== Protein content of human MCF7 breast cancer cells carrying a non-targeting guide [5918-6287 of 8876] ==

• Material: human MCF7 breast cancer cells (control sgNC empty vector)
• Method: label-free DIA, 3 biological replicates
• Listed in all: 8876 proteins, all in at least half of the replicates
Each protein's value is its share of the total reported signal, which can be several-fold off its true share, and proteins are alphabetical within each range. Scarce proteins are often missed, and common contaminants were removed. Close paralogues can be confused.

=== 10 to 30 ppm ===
• Calcium-transporting ATPase (A8K8U3)
• ABCC3 [O15438]
• ABCG1 [P45844]
• ABHD17C [Q6PCB6]
• ACTR8 [Q9H981]
• ADNP2 [Q6IQ32]
• AFAP1 [Q8N556]
• AGFG2 [O95081]
• AIDA [Q96BJ3]
• ALKBH2 [Q6NS38]
• ALKBH7 [Q9BT30]
• ANKRD49 [Q8WVL7]
• APEX2 [Q9UBZ4]
• APOBEC3B [Q9UH17]
• ARFRP1 [Q13795]
• ARHGAP5 [Q13017]
• ARID1B [Q8NFD5]
• ASF1B [Q9NVP2]
• ASH1L [Q9NR48]
• ATF3 [P18847]
• ATN1 [P54259]
• ATXN7 [O15265]
• cDNA FLJ30033 fis, clone 3NB692001433, highly similar to HEAT repeat-containing protein 2 (B3KNN3)
• non-specific serine/threonine protein kinase (B4E2V3)
• BACE2 [Q9Y5Z0]
• BCL2L12 [Q9HB09]
• BEND3 [Q5T5X7]
• BUB1B [O60566]
• C15orf39 [Q6ZRI6]
• C18orf32 [Q8TCD1]
• C19orf25 [Q9UFG5]
• C3orf38 [Q5JPI3]
• C4A [P0C0L4]
• C8orf82 [Q6P1X6]
• CASC3 [O15234]
• CD63 [P08962]
• CDK10 [Q15131]
• CEP44 [Q9C0F1]
• CHCHD1 [Q96BP2]
• CHIC2 [Q9UKJ5]
• CKS2 [P33552]
• COX6A1 [P12074]
• CPLX2 [Q6PUV4]
• CTNNA2 [P26232]
• DDI2 [Q5TDH0]
• DDX28 [Q9NUL7]
• DGCR8 [Q8WYQ5]
• DHDDS [Q86SQ9]
• DHRS4 [Q9BTZ2]
• DHX34 [Q14147]
• DNMT3B [Q9UBC3]
• DOCK1 [Q14185]
• DOCK10 [Q96BY6]
• DPP8 [Q6V1X1]
• EGLN1 [Q9GZT9]
• ELOVL5 [Q9NYP7]
• ENPP1 [P22413]
• ENTPD5 [O75356]
• EP300 [Q09472]
• EPHA2 [P29317]
• EPN2 [O95208]
• ERF [P50548]
• FNIP1 [Q8TF40]
• FOXP1 [Q9H334]
• FSAF1 [Q8NDD1]
• GAB2 [Q9UQC2]
• GEMIN8 [Q9NWZ8]
• GGACT [Q9BVM4]
• GID4 [Q8IVV7]
• GLB1L2 [Q8IW92]
• GMPR [P36959]
• GNAZ [P19086]
• GOPC [Q9HD26]
• GRB7 [Q14451]
• GTF3A [Q92664]
• HAUS3 [Q68CZ6]
• HPN [P05981]
• HSD17B7 [P56937]
• HYPK [Q9NX55]
• IBA57 [Q5T440]
• IFFO2 [Q5TF58]
• ILRUN [Q9H6K1]
• INIP [Q9NRY2]
• INO80 [Q9ULG1]
• ITPRIP [Q8IWB1]
• JARID2 [Q92833]
• KIAA1143 [Q96AT1]
• KIF9 [Q9HAQ2]
• KLHL22 [Q53GT1]
• KMT2B [Q9UMN6]
• KNL1 [Q8NG31]
• KREMEN2 [Q8NCW0]
• KRT20 [P35900]
• LARP1B [Q659C4]
• LENG8 [Q96PV6]
• LIPT2 [A6NK58]
• LPIN1 [Q14693]
• MACO1 [Q8N5G2]
• MAN1A1 [P33908]
• MBOAT2 [Q6ZWT7]
• MCUR1 [Q96AQ8]
• MED4 [Q9NPJ6]
• MICU1 [Q9BPX6]
• MLX [Q9UH92]
• MMACHC [Q9Y4U1]
• MMS22L [Q6ZRQ5]
• MND1 [Q9BWT6]
• MRPL57 [Q9BQC6]
• MRPS14 [O60783]
• MTMR10 [Q9NXD2]
• MTR [Q99707]
• N4BP2L2 [Q92802]
• NAA40 [Q86UY6]
• NDE1 [Q9NXR1]
• NEDD4L [Q96PU5]
• NF2 [P35240]
• NFAT5 [O94916]
• NHLRC3 [Q5JS37]
• NR1H2 [P55055]
• OASL [Q15646]
• P2RX4 [Q99571]
• PARP12 [Q9H0J9]
• PDE8A [O60658]
• PDZD8 [Q8NEN9]
• PHF10 [Q8WUB8]
• PHLDB3 [Q6NSJ2]
• PHLPP1 [O60346]
• PKIB [Q9C010]
• PLCG2 [P16885]
• PLEKHH3 [Q7Z736]
• POLI [Q9UNA4]
• POMGNT1 [Q8WZA1]
• PPTC7 [Q8NI37]
• PRELID3B [Q9Y3B1]
• PRTFDC1 [Q9NRG1]
• PTAR1 [Q7Z6K3]
• PTGR1 [Q14914]
• RAB11FIP5 [Q9BXF6]
• RAB40C [Q96S21]
• RAD54B [Q9Y620]
• RGP1 [Q92546]
• RGPD8 [O14715]
• RHBDD3 [Q9Y3P4]
• RNASEH2B [Q5TBB1]
• RNASEH2C [Q8TDP1]
• RND3 [P61587]
• RNF169 [Q8NCN4]
• RNF220 [Q5VTB9]
• RPAIN [Q86UA6]
• RPS6KA4 [O75676]
• RPUSD2 [Q8IZ73]
• SAP30L [Q9HAJ7]
• SDE2 [Q6IQ49]
• SH3YL1 [Q96HL8]
• SHROOM3 [Q8TF72]
• SIX4 [Q9UIU6]
• SLC26A6 [Q9BXS9]
• SLC30A6 [Q6NXT4]
• SLC35A1 [P78382]
• SLC38A2 [Q96QD8]
• SLC41A2 [Q96JW4]
• SLC5A3 [P53794]
• SLC7A6OS [Q96CW6]
• SMARCAL1 [Q9NZC9]
• SMG7 [Q92540]
• SOWAHC [Q53LP3]
• SPATS2L [Q9NUQ6]
• SPG11 [Q96JI7]
• SPPL2B [Q8TCT7]
• SUCO [Q9UBS9]
• TAF3 [Q5VWG9]
• TBC1D31 [Q96DN5]
• TCAF2 [A6NFQ2]
• TCTN3 [Q6NUS6]
• TEX2 [Q8IWB9]
• TICAM1 [Q8IUC6]
• TIMM17A [Q99595]
• TMEM219 [Q86XT9]
• TMEM256 [Q8N2U0]
• TMEM39A [Q9NV64]
• TMEM51 [Q9NW97]
• TMEM63A [O94886]
• TOMM40L [Q969M1]
• TRAF3 [Q13114]
• TRAPPC14 [Q8WVR3]
• TTC7B [Q86TV6]
• TYMS [P04818]
• UGCG [Q16739]
• UNK [Q9C0B0]
• UPF3B [Q9BZI7]
• USF1 [P22415]
• USP3 [Q9Y6I4]
• VEZT [Q9HBM0]
• VPS41 [P49754]
• WDR41 [Q9HAD4]
• WIPI1 [Q5MNZ9]
• XYLT2 [Q9H1B5]
• ZBED6 [P86452]
• ZBTB21 [Q9ULJ3]
• ZBTB33 [Q86T24]
• ZCRB1 [Q8TBF4]
• ZMAT5 [Q9UDW3]
• ZNF451 [Q9Y4E5]
• ZNF460 [Q14592]
• ZNHIT3 [Q15649]

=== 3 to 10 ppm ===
• ACAP3 [Q96P50]
• ANKRD13D [Q6ZTN6]
• APPBP2 [Q92624]
• ARHGAP32 [A7KAX9]
• ARMC9 [Q7Z3E5]
• ASCC1 [Q8N9N2]
• ATP7A [Q04656]
• ATRIP [Q8WXE1]
• cDNA FLJ55111, highly similar to Sorting and assembly machinery component 50 homolog (B4DN54)
• BAHD1 [Q8TBE0]
• BIRC2 [Q13490]
• C20orf132 [A0A8V8TLY2]
• CAPN5 [O15484]
• CBLB [Q13191]
• CDCA8 [Q53HL2]
• CDT1 [Q9H211]
• CEMIP2 [Q9UHN6]
• CHD6 [Q8TD26]
• CLSTN1 [O94985]
• CNOT4 [O95628]
• COL6A2 [P12110]
• CTC1 [Q2NKJ3]
• CZIB [Q9NWV4]
• DCLRE1B [Q9H816]
• DCP2 [Q8IU60]
• DDX11L8 [A8MPP1]
• DENND6A [Q8IWF6]
• DMAC2L [Q99766]
• DMPK [Q09013]
• DTX3 [Q8N9I9]
• EIF2AK4 [Q9P2K8]
• EPHA4 [P54764]
• FAAH [O00519]
• FAM25A/FAM25C/FAM25G [B3EWG3]
• FAM50B [Q9Y247]
• FBXO28 [Q9NVF7]
• FBXW4 [P57775]
• FRK [P42685]
• G6PC3 [Q9BUM1]
• GORAB [Q5T7V8]
• GPATCH2L [Q9NWQ4]
• GPN2 [Q9H9Y4]
• GSPT2 [Q8IYD1]
• HES1 [Q14469]
• HIRA [P54198]
• HIVEP2 [P31629]
• HJURP [Q8NCD3]
• ICOSLG [O75144]
• IFIT1 [P09914]
• JADE3 [Q92613]
• glyceraldehyde-3-phosphate dehydrogenase (phosphorylating) (K4EN11)
• KBTBD6 [Q86V97]
• KCTD9 [Q7L273]
• KIF16B [Q96L93]
• KLC3 [Q6P597]
• KRIT1 [O00522]
• L3HYPDH [Q96EM0]
• LRP5 [O75197]
• LRRC8D [Q7L1W4]
• MAEA [Q7L5Y9]
• MAOA [P21397]
• MAP3K11 [Q16584]
• MAPK8IP3 [Q9UPT6]
• MARCHF6 [O60337]
• MBNL2 [Q5VZF2]
• MED26 [O95402]
• METTL17 [Q9H7H0]
• METTL8 [Q9H825]
• MEX3A [A1L020]
• MIER1 [Q8N108]
• MKLN1 [Q9UL63]
• MKNK1 [Q9BUB5]
• MOSPD3 [O75425]
• MRC2 [Q9UBG0]
• MRFAP1 [Q9Y605]
• MTERF4 [Q7Z6M4]
• MTMR9 [Q96QG7]
• NDRG2 [Q9UN36]
• NEK4 [P51957]
• NEPRO [Q6NW34]
• NFATC2IP [Q8NCF5]
• NR2C1 [P13056]
• OGG1 [O15527]
• OIP5 [O43482]
• OMA1 [Q96E52]
• OSBPL6 [Q9BZF3]
• PABIR2 [Q7Z309]
• PAM [P19021]
• PARG [Q86W56]
• PEX12 [O00623]
• PEX6 [Q13608]
• PIGO [Q8TEQ8]
• PIK3R1 [P27986]
• PIP4P2 [Q8N4L2]
• PLA2G6 [O60733]
• PLCH1 [Q4KWH8]
• PLEKHA5 [Q9HAU0]
• PLXNB1 [O43157]
• PLXND1 [Q9Y4D7]
• PPP1R12C [Q9BZL4]
• PRKAR1B [P31321]
• PTCD2 [Q8WV60]
• PTPN18 [Q99952]
• PWWP2B [Q6NUJ5]
• RAB17 [Q9H0T7]
• RAD1 [O60671]
• RALGAPA2 [Q2PPJ7]
• RALGPS2 [Q86X27]
• RC3H1 [Q5TC82]
• RNF11 [Q9Y3C5]
• RPP25 [Q9BUL9]
• RRAS2 [P62070]
• RSRC1 [Q96IZ7]
• SCFD2 [Q8WU76]
• SELENOF [O60613]
• SERINC5 [Q86VE9]
• SGO1 [Q5FBB7]
• SGTB [Q96EQ0]
• SH3BP5 [O60239]
• SHCBP1 [Q8NEM2]
• SIAH2 [O43255]
• SKA1 [Q96BD8]
• SLC19A2 [O60779]
• SLC20A2 [Q08357]
• SLC9A8 [Q9Y2E8]
• SNX11 [Q9Y5W9]
• SNX30 [Q5VWJ9]
• SPATA2 [Q9UM82]
• SREBF2 [Q12772]
• STK11 [Q15831]
• TBC1D13 [Q9NVG8]
• TEKT5 [Q96M29]
• TIMP1 [P01033]
• TIPIN [Q9BVW5]
• TMC8 [Q8IU68]
• TMEM161B [Q8NDZ6]
• TMEM201 [Q5SNT2]
• TMEM41B [Q5BJD5]
• TMEM97 [Q5BJF2]
• TNK2 [Q07912]
• TPRG1L [Q5T0D9]
• TRDMT1 [O14717]
• TRIP12 [A0A6Q8PHK0]
• TRMT10A [Q8TBZ6]
• TSPAN31 [Q12999]
• TTK [P33981]
• TXNIP [Q9H3M7]
• TXNRD3 [Q86VQ6]
• UBE3B [Q7Z3V4]
• UCK1 [Q9HA47]
• USP11 [P51784]
• USP6NL [Q92738]
• WDR37 [Q9Y2I8]
• WDR47 [O94967]
• XRCC3 [O43542]
• ZBTB1 [Q9Y2K1]
• ZCCHC17 [Q9NP64]
• ZCCHC7 [Q8N3Z6]
• ZDHHC7 [Q9NXF8]
• ZER1 [Q7Z7L7]
• ZNF268 [Q14587]
• ZNF292 [O60281]
• ZNF512 [Q96ME7]
• ZNF595 [Q8IYB9]
• ZNF771 [Q7L3S4]